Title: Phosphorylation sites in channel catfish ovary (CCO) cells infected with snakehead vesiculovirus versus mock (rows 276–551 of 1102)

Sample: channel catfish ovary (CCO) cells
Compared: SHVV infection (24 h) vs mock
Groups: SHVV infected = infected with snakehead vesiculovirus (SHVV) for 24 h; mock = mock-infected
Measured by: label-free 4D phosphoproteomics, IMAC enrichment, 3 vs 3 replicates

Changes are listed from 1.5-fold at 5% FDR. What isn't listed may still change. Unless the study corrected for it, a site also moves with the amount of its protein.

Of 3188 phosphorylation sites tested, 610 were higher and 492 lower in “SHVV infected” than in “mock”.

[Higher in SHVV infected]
gene_name	site	accession	protein_name	factor	same_direction_in
ugdh	T463	A0A2D0QGX9	UDP-glucose 6-dehydrogenase	3×	3/3
nf1	S2467	A0A2D0SU88	neurofibromin isoform X6	3×	3/3
HMGCS1	S494	W5UBM5	3-hydroxy-3-methylglutaryl coenzyme A synthase	3×	3/3
cfl1	S42	A0A2D0RIV9	cofilin-1	3×	3/3
LOC100526699	S298	A0A2D0PXG5	Elongation factor 1-alpha	3×	3/3
tbc1d1	S511	A0A2D0QED7	TBC1 domain family member 1 isoform X6	3×	3/3
nup85	S185	A0A2D0S3T0	Nuclear pore complex protein Nup85	3×	2/2
LOC108268886	S434	A0A2D0RHT4	SLAIN motif-containing protein-like	3×	3/3
RRP12	S1078	W5U672	RRP12-like protein	3×	3/3
ric8b	S450	A0A2D0QU01	synembryn-B	2.9×	3/3
znf687	S585	A0A2D0R458	zinc finger protein 687 isoform X2	2.9×	3/3
nup98	S613	A0A2D0T0B2	nuclear pore complex protein Nup98-Nup96 isoform X4	2.9×	3/3
nbeal2	S2770	A0A2D0QKM8	neurobeachin-like protein 2	2.9×	3/3
LOC108272528	S217	A0A2D0S2P3	myosin-10 isoform X2	2.9×	3/3
hsp90ab1	S262	A0A0H3WMR0	Heat shock protein 90 alpha B1	2.9×	3/3
Rptor	S727	W5UHS1	Regulatory-associated protein of mTOR	2.9×	2/2
LOC108265240	S95	A0A2D0QWT0	cyclin-dependent kinase 16-like isoform X5	2.9×	3/3
slc20a2	S319	A0A2D0QXS0	Phosphate transporter	2.8×	2/2
eif3a	S584	A0A2D0QNS7	Eukaryotic translation initiation factor 3 subunit A	2.8×	3/3
cyld	S412	A0A2D0Q920	ubiquitin carboxyl-terminal hydrolase CYLD	2.8×	3/3
g3bp2	S337	A0A2D0SHZ9	ras GTPase-activating protein-binding protein 2	2.8×	3/3
dock7	S1392	A0A2D0RXJ6	dedicator of cytokinesis protein 7 isoform X12	2.8×	3/3
ncor1	S176	A0A2D0Q8S5	nuclear receptor corepressor 1 isoform X1	2.8×	2/2
nfic	S349	A0A2D0QVN7	Nuclear factor 1	2.8×	3/3
dlgap5	S167	A0A2D0S8F3	disks large-associated protein 5 isoform X5	2.8×	3/3
stk26	S4	A0A2D0SY74	serine/threonine-protein kinase 26	2.8×	3/3
unc50	S8	A0A2D0RY33	protein unc-50 homolog	2.8×	3/3
LOC108266421	S951	A0A2D0R554	A0A2D0R3K8 leucine-rich repeat flightless-interacting protein 1-like isoform X15	2.8×	3/3
tram1	S390	A0A2D0PS62	translocating chain-associated membrane protein 1	2.8×	3/3
prrc2b	S1114	A0A2D0QBF3	protein PRRC2B isoform X1	2.7×	3/3
pip5k1a	S3	A0A2D0S1V8	phosphatidylinositol 4-phosphate 5-kinase type-1 alpha isoform X4	2.7×	3/3
igf2bp2	S10	A0A2D0Q3X8	insulin-like growth factor 2 mRNA-binding protein 2 isoform X2	2.7×	3/3
tex2	S190	A0A2D0S5C7	testis-expressed sequence 2 protein	2.7×	3/3
afdn	S1135	A0A2D0Q0M7	afadin isoform X3	2.7×	3/3
LOC108257201	S369	A0A2D0PW52	protein NDRG1-like	2.7×	3/3
iqgap2	S16	A0A2D0PL21	ras GTPase-activating-like protein IQGAP2	2.7×	3/3
nap1l1	S142	A0A2D0T386	nucleosome assembly protein 1-like 1	2.7×	3/3
eif3a	S934	A0A2D0QNS7	Eukaryotic translation initiation factor 3 subunit A	2.7×	3/3
ppp1r12a	S554	A0A2D0T2U8	Protein phosphatase 1 regulatory subunit	2.7×	3/3
edc4	S586	A0A2D0QT96	enhancer of mRNA-decapping protein 4	2.7×	3/3
SCFD1	S293	W5UES4	Sec1 family domain-containing protein 1	2.7×	3/3
rb1	T352	A0A2D0T1Y1	retinoblastoma-associated protein	2.7×	3/3
hspbp1	S36	A0A2D0S3W6	hsp70-binding protein 1	2.6×	3/3
abcf1	S41	A0A2D0S212	ATP-binding cassette sub-family F member 1 isoform X1	2.6×	3/3
LOC108270295	S20	A0A2D0RP82	Synaptosomal-associated protein	2.6×	3/3
pfkfb3	S467	A0A2D0T4X7	6-phosphofructo-2-kinase/fructose-2, 6-bisphosphatase 3 isoform X3	2.6×	2/2
uckl1	S42	A0A2D0SKK7	Uridine-cytidine kinase	2.6×	3/3
LOC108267580	S620	A0A2D0R9N3	arf-GAP with SH3 domain, ANK repeat and PH domain-containing protein 1-like isoform X7	2.6×	3/3
LOC108256925	T3882	A0A2D0PUK2	plectin-like isoform X15	2.6×	3/3
tpp2	S5	A0A2D0Q4F0	tripeptidyl-peptidase 2 isoform X2	2.6×	3/3
LOC108276975	S505	A0A2D0SPP1	Zinc finger FYVE domain-containing protein	2.6×	3/3
tpr	S374	A0A2D0SV54	nucleoprotein TPR isoform X2	2.6×	3/3
cdk2	Y15	A0A2D0RJT0	A0A2D0PKQ8 cyclin-dependent kinase 2	2.6×	3/3
cast	S543	A0A2D0SZL0	calpastatin isoform X21	2.6×	3/3
TAB3	S60	W5UDP6	TGF-beta-activated kinase 1 and MAP3K7-binding protein 3	2.6×	3/3
RBM45	S316	W5UE65	RNA-binding protein 45	2.6×	3/3
gemin6	S154	A0A2D0RS50	gem-associated protein 6	2.6×	3/3
rasa3	S808	A0A2D0Q7U5	ras GTPase-activating protein 3	2.6×	3/3
dmxl2	S2475	A0A2D0QTL8	dmX-like protein 2	2.6×	2/2
Eml4	S165	W6AC67	Echinoderm microtubule-associated protein-like 4	2.6×	3/3
setd1a	T1543	A0A2D0T6U8	Histone-lysine N-methyltransferase	2.6×	3/3
srpra	S47	A0A2D0QTR4	signal recognition particle receptor subunit alpha isoform X2	2.5×	3/3
limch1	S1362	A0A2D0QCN1	LIM and calponin homology domains-containing protein 1	2.5×	2/2
LOC108267580	S640	A0A2D0R9N3	arf-GAP with SH3 domain, ANK repeat and PH domain-containing protein 1-like isoform X7	2.5×	3/3
wdr74	S350	A0A2D0SPP0	WD repeat-containing protein 74 isoform X1	2.5×	3/3
mcm4	S15	A0A2D0QQP0	DNA helicase	2.5×	3/3
ranbp3	S300	A0A2D0T9M0	ran-binding protein 3 isoform X5	2.5×	3/3
birc6	T4139	A0A2D0RKI9	baculoviral IAP repeat-containing protein 6	2.5×	2/2
LOC108268165	S1083	A0A2D0RD35	transcriptional repressor NF-X1-like isoform X1	2.5×	3/3
TPD52L2	S12	W5ULP0	Tumor protein D54	2.5×	3/3
fryl	S856	A0A2D0Q0C7	protein furry homolog-like isoform X7	2.5×	3/3
tns2	S33	A0A2D0SIS6	tensin-2 isoform X6	2.5×	2/2
ube2j1	T164	A0A2D0PX80	ubiquitin-conjugating enzyme E2 J1	2.5×	3/3
LOC108257839	S2144	A0A2D0PY39	nucleoprotein TPR-like isoform X3	2.5×	3/3
coil	S547	A0A2D0PMA4	coilin	2.5×	2/2
afdn	S213	A0A2D0Q0M7	afadin isoform X3	2.5×	3/3
rab32	S140	A0A2D0T1X5	ras-related protein Rab-32	2.5×	3/3
nuak1	S483	A0A2D0T5V1	NUAK family SNF1-like kinase 1 isoform X2	2.5×	3/3
cdk16	S181	A0A2D0QXE0	cyclin-dependent kinase 16 isoform X1	2.5×	3/3
atg16l1	S67	A0A2D0STL9	autophagy-related protein 16-1 isoform X4	2.5×	3/3
tpr	S2125	A0A2D0SV54	nucleoprotein TPR isoform X2	2.4×	3/3
sacs	S1779	A0A2D0SW31	sacsin isoform X3	2.4×	3/3
crtc2	S77	A0A2D0RBF8	CREB-regulated transcription coactivator 2 isoform X2	2.4×	3/3
bad	S94	A0A2D0SYM2	bcl2-associated agonist of cell death	2.4×	3/3
uba1	S820	A0A2D0SJC5	ubiquitin-like modifier-activating enzyme 1	2.4×	3/3
bnip2	S78	A0A2D0SGI4	BCL2/adenovirus E1B 19 kDa protein-interacting protein 2 isoform X2	2.4×	3/3
macf1	S1370	A0A2D0PU24	microtubule-actin cross-linking factor 1	2.4×	3/3
camkk1	S67	A0A2D0QAS9	calcium/calmodulin-dependent protein kinase kinase 1 isoform X1	2.4×	2/2
camk2g	S393	A0A2D0QN59	calcium/calmodulin-dependent protein kinase type II subunit gamma isoform X5	2.4×	3/3
shc1	S28	A0A2D0R0K8	SHC-transforming protein 1 isoform X3	2.4×	3/3
nup205	S1172	A0A2D0QWW7	nuclear pore complex protein Nup205	2.4×	3/3
dlgap5	S755	A0A2D0S8F3	disks large-associated protein 5 isoform X5	2.4×	3/3
slc20a2	S386	A0A2D0QXS0	Phosphate transporter	2.4×	3/3
rtn4	S563	A0A2D0QG50	Reticulon	2.4×	2/2
mvb12b	S209	A0A2D0QA96	multivesicular body subunit 12B isoform X7	2.4×	3/3
psmd11b	S14	W5UDG9	26S proteasome non-ATPase regulatory subunit 11B	2.4×	3/3
tjap1	S609	A0A2D0QQ91	tight junction-associated protein 1	2.4×	2/2
rb1	S30	A0A2D0T1Y1	retinoblastoma-associated protein	2.4×	2/2
ddi2	T121	A0A2D0RY79	protein DDI1 homolog 2 isoform X2	2.4×	3/3
hspa12a	S34	A0A2D0RLX3	heat shock 70 kDa protein 12A isoform X5	2.4×	3/3
Homer3	S179	W5UIH6	Homer protein 3	2.4×	3/3
anln	S672	A0A2D0PYT6	actin-binding protein anillin isoform X7	2.4×	3/3
LOC108259372	T257	A0A2D0Q7M0	transducin-like enhancer protein 3 isoform X8	2.3×	3/3
hps6	S809	A0A2D0QP51	Hermansky-Pudlak syndrome 6 protein	2.3×	2/2
tns1	S1433	A0A2D0R3D7	tensin-1 isoform X16	2.3×	3/3
tnrc6b	S1498	A0A2D0S8Y2	trinucleotide repeat-containing gene 6B protein isoform X2	2.3×	2/2
ZZEF1	S1594	W5U6E2	Zinc finger ZZ-type and EF-hand domain-containing protein 1	2.3×	3/3
DPY30	T16	E3TF28	Dpy-30-like	2.3×	3/3
nfix	S329	A0A2D0SKP4	Nuclear factor 1	2.3×	3/3
LOC108276708	S173	A0A2D0SMV0	cell cycle and apoptosis regulator protein 2-like isoform X3	2.3×	3/3
ganab	S179	A0A2D0RJH0	neutral alpha-glucosidase AB isoform X2	2.3×	3/3
dcx	S26	A0A2D0QED5	neuronal migration protein doublecortin	2.3×	3/3
mki67	S396	A0A2D0S6G5	antigen KI-67	2.3×	3/3
kiaa1191	S159	A0A2D0SY19	putative monooxygenase p33MONOX isoform X2	2.3×	3/3
pcif1	S18	A0A2D0RWV2	phosphorylated CTD-interacting factor 1	2.3×	3/3
LOC108269785	S241	A0A2D0RL93	Malate dehydrogenase	2.3×	3/3
LOC108258586	S336	A0A2D0Q228	Presenilin	2.3×	3/3
rras2	T188	A0A2D0RWT2	ras-related protein R-Ras2	2.3×	2/2
LOC100304733	S535	A0A2D0S8C9	Eukaryotic translation initiation factor 3 subunit C	2.3×	2/2
LOC108278632	T309	A0A2D0SY45	BUB3-interacting and GLEBS motif-containing protein ZNF207-like isoform X2	2.3×	3/3
pkn1	S48	A0A2D0Q3H2	serine/threonine-protein kinase N1	2.3×	3/3
LOC108256232	S315	A0A2D0PQR5	Polyadenylate-binding protein	2.2×	3/3
CALM	S82	E3TEM4	Calmodulin	2.2×	2/2
PRKCA	T493	W5UK87	Protein kinase C	2.2×	3/3
LOC108273223	S283	A0A2D0S5Z1	chromosomal protein D1-like	2.2×	2/2
nup98	S1032	A0A2D0T0B2	nuclear pore complex protein Nup98-Nup96 isoform X4	2.2×	2/2
nup153	S219	A0A2D0PWG3	nuclear pore complex protein Nup153 isoform X2	2.2×	3/3
cic	S1501	A0A2D0R370	protein capicua homolog isoform X2	2.2×	3/3
cast	S272	A0A2D0SZL0	calpastatin isoform X21	2.2×	3/3
hgsnat	S225	A0A2D0QDP5	heparan-alpha-glucosaminide N-acetyltransferase	2.2×	3/3
mdn1	S4699	A0A2D0PT91	Midasin	2.2×	3/3
LOC108271057	S99	A0A2D0RTE1	CSC1-like protein 2 isoform X2	2.2×	3/3
LOC108270367	S412	A0A2D0RPN8	plectin-like isoform X1	2.2×	3/3
dph1	S201	A0A2D0SX45	2-(3-amino-3-carboxypropyl)histidine synthase subunit 1	2.2×	2/2
kif23	S704	A0A2D0QUX6	Kinesin-like protein	2.2×	3/3
tsc2	T1115	A0A2D0Q220	tuberin isoform X3	2.2×	3/3
LOC108258915	S1078	A0A2D0Q531	TRAF2 and NCK-interacting protein kinase-like isoform X1	2.2×	3/3
lemd3	S253	A0A2D0T481	inner nuclear membrane protein Man1	2.2×	3/3

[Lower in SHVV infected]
gene	residue	protein_id	protein_name	factor	same_direction_in
eef2k	S464	A0A2D0SA43	Eukaryotic elongation factor 2 kinase	2.2×	3/3
LOC108277356	S306	A0A2D0SS39	forkhead box protein O1-B-like isoform X2	2.2×	2/2
hivep2	S943	A0A2D0T034	transcription factor HIVEP2	2.2×	3/3
LOC108267407	S376	A0A2D0RAQ7	poly(U)-binding-splicing factor PUF60-like isoform X1	2.2×	3/3
scarb2	S485	A0A2D0PLR2	lysosome membrane protein 2	2.2×	3/3
srrt	S71	A0A2D0QE69	serrate RNA effector molecule homolog isoform X3	2.2×	2/2
slc1a1	S522	A0A2D0R937	Amino acid transporter	2.2×	3/3
LOC108267880	S596	A0A2D0RBD9	leucine-rich repeat and calponin homology domain-containing protein 4-like isoform X2	2.2×	3/3
LOC108265610	T637	A0A2D0QZ11	tight junction protein ZO-2-like isoform X2	2.2×	3/3
eif4g1	S1243	A0A2D0STG8	eukaryotic translation initiation factor 4 gamma 1 isoform X1	2.1×	3/3
mgrn1	S503	W5UK07	Putative E3 ubiquitin-protein ligase MGRN1	2.1×	2/2
ctage5	S826	A0A2D0RLU1	cTAGE family member 5 isoform X4	2.1×	2/2
tpd52l1	S128	A0A2D0Q1E7	tumor protein D53 isoform X1	2.1×	3/3
slc15a4	S2	W5U7Z9	Solute carrier family 15 member 4	2.1×	3/3
lmna	T433	A0A2D0RDB5	lamin	2.1×	3/3
huwe1	S3413	A0A2D0SII2	E3 ubiquitin-protein ligase HUWE1 isoform X10	2.1×	3/3
kmt2e	S927	A0A2D0T4C1	histone-lysine N-methyltransferase 2E isoform X2	2.1×	3/3
LOC108260709	S174	A0A2D0QDB0	protein NOXP20-like isoform X3	2.1×	2/2
itsn1	S980	A0A2D0Q3F1	intersectin-1 isoform X3	2.1×	3/3
osbpl11	S163	A0A2D0R562	Oxysterol-binding protein	2.1×	3/3
LOC108266327	S463	A0A2D0R2Y8	neurabin-1-like isoform X4	2.1×	3/3
macf1	S1379	A0A2D0PU24	microtubule-actin cross-linking factor 1	2.1×	2/2
srp72	S618	A0A2D0Q532	Signal recognition particle subunit SRP72	2.1×	3/3
Utp3	S352	W5UDV2	Something about silencing protein 10	2.1×	3/3
kctd2	S32	A0A2D0SC61	BTB/POZ domain-containing protein KCTD2	2.1×	3/3
etv6	S17	A0A2D0T3L5	transcription factor ETV6 isoform X2	2.1×	3/3
tox4	S189	A0A2D0QHC2	TOX high mobility group box family member 4 isoform X6	2.1×	2/2
LOC108271647	S80	A0A2D0RXC8	cytoplasmic dynein 1 intermediate chain 2-like isoform X5	2.1×	3/3
rbbp6	S1275	A0A2D0SZQ1	E3 ubiquitin-protein ligase RBBP6 isoform X2	2.1×	3/3
kiaa1468	S165	A0A2D0PPX0	lisH domain and HEAT repeat-containing protein KIAA1468 homolog isoform X6	2.1×	3/3
foxk2	S352	A0A2D0SAA3	forkhead box protein K2 isoform X2	2.1×	3/3
LOC108280681	S257	A0A2D0T9B2	epidermal growth factor receptor substrate 15-like 1 isoform X3	2.1×	3/3
atg2a	S1358	W6A3J1	Autophagy-related protein 2 A	2.1×	3/3
CTNNA1	S654	W5UBV8	Catenin alpha-1	2×	3/3
madd	S156	A0A2D0Q761	MAP kinase-activating death domain protein isoform X15	2×	2/2
slc39a3	S129	W5UAR3	Zinc transporter ZIP3	2×	3/3
ric8b	S445	A0A2D0QU01	synembryn-B	2×	3/3
stk3	S315	A0A2D0PWC1	serine/threonine-protein kinase 3	2×	2/2
API5	S465	W5U744	apoptosis inhibitor 5	2×	3/3
Apobec2	T35 and/or S37	W5U893	C->U-editing enzyme APOBEC-2-like	2×	2/2
Psmd9	S74	W5U9M8	26S proteasome non-ATPase regulatory subunit 9	2×	3/3
arhgap5	S1192	A0A2D0RPZ8	rho GTPase-activating protein 5	2×	2/2
cdc42ep5	S162	A0A2D0R6R5	cdc42 effector protein 5 isoform X2	2×	3/3
LOC108260929	S115	A0A2D0QEP9	heterogeneous nuclear ribonucleoprotein C-like isoform X1	2×	3/3
eif2b5	S703	A0A2D0R9L0	translation initiation factor eIF-2B subunit epsilon	2×	2/2
LOC100304518	S13	Q90YW8	ribosomal protein L3	2×	3/3
fbxo42	T394	A0A2D0PL23	F-box only protein 42	2×	3/3
rrbp1	S148	A0A2D0Q6G2	ribosome-binding protein 1	2×	3/3
tns1	S1457	A0A2D0R3D7	tensin-1 isoform X16	2×	2/2
gatad2b	S511	A0A2D0PZJ0	transcriptional repressor p66-beta	2×	3/3
LOC108264059	S138	A0A2D0QTN8	ubiquitin-conjugating enzyme E2 Q2-like	2×	3/3
ZBTB1	S301	W5UDE9	Zinc finger and BTB domain-containing protein 1	2×	3/3
LOC108265163	S1210	A0A2D0QWV5	Peptidylprolyl isomerase	2×	3/3
yap1	S87	A0A2D0QUC7	transcriptional coactivator YAP1 isoform X2	2×	3/3
ulk1	S666	A0A2D0T0B7	serine/threonine-protein kinase ULK1 isoform X4	2×	3/3
prrc2c	S928	A0A2D0Q1T5	protein PRRC2C isoform X3	2×	3/3
rtn4	S333	A0A2D0QG50	Reticulon	2×	3/3
tjap1	S522	A0A2D0QQ91	tight junction-associated protein 1	2×	3/3
map7d1	S16	A0A2D0RK61	MAP7 domain-containing protein 1 isoform X5	2×	3/3
neurl4	T560	A0A2D0S7L6	neuralized-like protein 4 isoform X4	2×	2/2
dip2ba	T141	W5UBI8	Disco-interacting protein 2 B-A	2×	3/3
rnf130	S375	A0A2D0RGX2	E3 ubiquitin-protein ligase RNF130	1.9×	2/2
LOC108275083	S147	A0A2D0SF98	CCR4-NOT transcription complex subunit 2 isoform X2	1.9×	2/2
larp1	S238	A0A2D0T0B1	la-related protein 1 isoform X5	1.9×	3/3
mphosph10	S325	A0A2D0Q7B1	U3 small nucleolar ribonucleoprotein protein MPP10	1.9×	3/3
sos1	S1151	A0A2D0RS49	son of sevenless homolog 1	1.9×	2/2
LOC108265929	S56	A0A2D0R0V5	polyadenylate-binding protein 2-B-like isoform X4	1.9×	3/3
fam65a	S473	A0A2D0QSD7	protein FAM65A isoform X3	1.9×	2/2
Fam53c	S193	W5UDL8	Protein FAM53C	1.9×	3/3
RBM15	S604	W5U7A2	Putative RNA-binding protein 15	1.9×	3/3
slc7a2	S452	A0A2D0RI80	cationic amino acid transporter 2 isoform X2	1.9×	3/3
mybbp1a	S837	A0A2D0PKQ6	myb-binding protein 1A isoform X2	1.9×	3/3
prrc2b	S521	A0A2D0QBF3	protein PRRC2B isoform X1	1.9×	2/2
amotl2	S551	A0A2D0RZ04	angiomotin-like protein 2	1.9×	3/3
LOC108270593	S151	A0A2D0RQX7	C2 calcium-dependent domain-containing protein 4C-like	1.9×	3/3
herc2	S3454	A0A2D0RWW3	E3 ubiquitin-protein ligase HERC2	1.9×	3/3
nsfl1c	S112	A0A2D0SLJ5	NSFL1 cofactor p47	1.9×	3/3
cdk12	S541	A0A2D0PWQ7	cyclin-dependent kinase 12	1.9×	2/2
LOC108261381	S59	A0A2D0QHD4	Importin subunit alpha	1.9×	2/2
prkd2	S751	A0A2D0SW02	Serine/threonine-protein kinase	1.9×	2/2
arid1a	S641	A0A2D0RN99	AT-rich interactive domain-containing protein 1A isoform X2	1.9×	3/3
tox4	S185	A0A2D0QHC2	TOX high mobility group box family member 4 isoform X6	1.9×	2/2
foxf1	S336	A0A2D0QW51	forkhead box protein F1	1.9×	3/3
cttnbp2nl	S464	A0A2D0QZ74	CTTNBP2 N-terminal-like protein isoform X2	1.9×	2/2
LOC108259308	S185	A0A2D0Q9V8	plakophilin-3-like	1.9×	3/3
smg9	S34	A0A2D0QZN5	protein SMG9 isoform X1	1.9×	2/2
pi4ka	S237	A0A2D0SR15	phosphatidylinositol 4-kinase alpha isoform X3	1.9×	2/2
clip1	S326	A0A2D0PNF8	CAP-Gly domain-containing linker protein 1 isoform X3	1.9×	3/3
MARH8	S48	E3TDZ3	E3 ubiquitin-protein ligase 8-mar	1.9×	2/2
LOC108256468	S222	A0A2D0PTW9	serine/arginine repetitive matrix protein 5-like	1.9×	3/3
znf318	T88 and/or S90	A0A2D0QKR4	zinc finger protein 318	1.9×	3/3
LOC108267312	S800	A0A2D0R897	desmoglein-2-like	1.9×	3/3
mrgbp	S199	A0A2D0SL74	MRG/MORF4L-binding protein	1.9×	3/3
eif4enif1	S138	A0A2D0RZ81	eukaryotic translation initiation factor 4E transporter isoform X1	1.9×	3/3
LOC108270763	S651	A0A2D0RRM0	junction plakoglobin-like isoform X2	1.9×	3/3
kdm2a	S24	A0A2D0RGP8	lysine-specific demethylase 2A isoform X3	1.9×	3/3
myef2	S17	A0A2D0QRX1	myelin expression factor 2	1.9×	3/3
LOC108274713	S504 and/or S510	A0A2D0SDE7	thyroid hormone receptor-associated protein 3-like isoform X3	1.9×	2/2
rbm15b	T196	A0A2D0PJU6	putative RNA-binding protein 15B	1.9×	3/3
dennd4c	S1362	A0A2D0RB62	DENN domain-containing protein 4C isoform X2	1.9×	3/3
LOC108267445	S2	A0A2D0R8T8	ELAV-like protein	1.8×	2/2
LOC108265993	S25	A0A2D0R2W3	Uncharacterized protein si:ch211-167b20.8	1.8×	3/3
RCAS1	S36	E3TEJ1	receptor-binding cancer antigen expressed on SiSo cells	1.8×	3/3
LOC108280185	S636	A0A2D0T6G7	voltage-dependent calcium channel beta subunit-associated regulatory protein-like	1.8×	2/2
LOC108262769	S31	A0A2D0QJH0	lysine-specific demethylase 2A-like isoform X6	1.8×	3/3
cask	S585	A0A2D0R5E0	peripheral plasma membrane protein CASK isoform X9	1.8×	3/3
LOC108272447	S1835	A0A2D0S0T4	kalirin-like	1.8×	3/3
eif5b	S441	A0A2D0Q832	eukaryotic translation initiation factor 5B isoform X2	1.8×	3/3
arfgef1	S229	A0A2D0PU32	brefeldin A-inhibited guanine nucleotide-exchange protein 1 isoform X2	1.8×	2/2
LOC108268202	S10	A0A2D0RD79	protein phosphatase 1 regulatory subunit 14B-like	1.8×	3/3
wdcp	S297	A0A2D0Q1D8	WD repeat and coiled-coil-containing protein C2orf44 homolog	1.8×	3/3
LOC108268572	S289	A0A2D0REZ5	polypyrimidine tract-binding protein 2-like isoform X2	1.8×	3/3
LOC108278850	S632	A0A2D0SZ98	transcription activator BRG1 isoform X3	1.8×	2/2
usp24	S1124	A0A2D0PXZ7	ubiquitin carboxyl-terminal hydrolase 24 isoform X2	1.8×	3/3
LOC108265754	S24	A0A2D0QZT5	RNA-binding protein 39-like	1.8×	3/3
RAF1	S42	W5UKA2	RAF proto-oncogene serine/threonine-protein kinase	1.8×	3/3
nap1l1	S61	A0A2D0T386	nucleosome assembly protein 1-like 1	1.8×	3/3
LOC108258693	S93	A0A2D0Q3W8	ETS-related transcription factor Elf-1-like isoform X3	1.8×	3/3
WDR11	S205	W5UD16	WD repeat-containing protein 11	1.8×	3/3
LOC108259774	S267	A0A2D0Q8H2	carboxyl-terminal PDZ ligand of neuronal nitric oxide synthase protein-like	1.8×	3/3
tcf12	S574	Q6QR57	E-box binding protein 2	1.8×	3/3
LOC108254956	S352	A0A2D0PHS5	eukaryotic translation initiation factor 4 gamma 3-like isoform X7	1.8×	3/3
LOC108262761	T1575	A0A2D0QLG0	chromodomain-helicase-DNA-binding protein 4-like	1.8×	3/3
clasp2	S830	A0A2D0PVI3	CLIP-associating protein 2 isoform X4	1.8×	3/3
hypk	S55	A0A2D0Q7K3	huntingtin-interacting protein K	1.8×	2/2
tcerg1	S397	A0A2D0T0D9	transcription elongation regulator 1 isoform X4	1.8×	3/3
gab1	S374	A0A2D0QP87	GRB2-associated-binding protein 1 isoform X3	1.8×	2/2
zbtb22	S206	A0A2D0SD82	zinc finger and BTB domain-containing protein 22	1.8×	2/2
cgnl1	S445	A0A2D0Q7J1	cingulin-like protein 1	1.8×	3/3
EAF2	S166	W5UM82	ELL-associated factor 2	1.8×	2/2
fam76b	S167	A0A2D0Q8L1	protein FAM76B isoform X2	1.8×	3/3
larp1	S671	A0A2D0T0B1	la-related protein 1 isoform X5	1.8×	3/3
szt2	S3117	A0A2D0RX09	protein SZT2 isoform X13	1.8×	2/2
LOC108255464	S288	A0A2D0PP79	Oxysterol-binding protein	1.8×	3/3
LOC108276073	S405	A0A2D0SJL4	protein kinase C-binding protein 1-like isoform X9	1.8×	3/3
GTPBP4	S472	W5U9Q6	Nucleolar GTP-binding protein 1	1.8×	3/3
LOC100304655	S292	A0A2D0SJN8	keratin, type II cytoskeletal 8 isoform X1	1.8×	2/2
LOC108256925	S4237	A0A2D0PUK2	plectin-like isoform X15	1.8×	3/3